## SPBC1539.06 Putative acyl-CoA-binding protein in Schizosaccharomyces pombe

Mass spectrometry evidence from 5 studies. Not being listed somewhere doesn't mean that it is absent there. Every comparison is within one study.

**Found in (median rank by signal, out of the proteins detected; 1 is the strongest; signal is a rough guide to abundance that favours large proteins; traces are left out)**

- cultured cells; #380 of 1800 (4 studies, 200 to 690)

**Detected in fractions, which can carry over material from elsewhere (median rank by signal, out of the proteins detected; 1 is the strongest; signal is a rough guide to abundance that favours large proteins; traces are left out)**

- cultured cells, culture medium; #74 of 2800 (1 study)

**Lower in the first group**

- thiamine (5 h, slp1 repression) vs 0 h — fission yeast p41-nmt1:slp1 cells grown in EMM — 1.5× (n=4)
- thiamine (6 h, slp1 repression) vs 0 h — fission yeast p41-nmt1:slp1 cells grown in EMM — 2.8× (n=4)
- phosphate starvation for 12 h vs phosphate-replete medium — culture medium of Schizosaccharomyces pombe cells grown in defined synthetic medium for 12 h — 3.6× (n=3)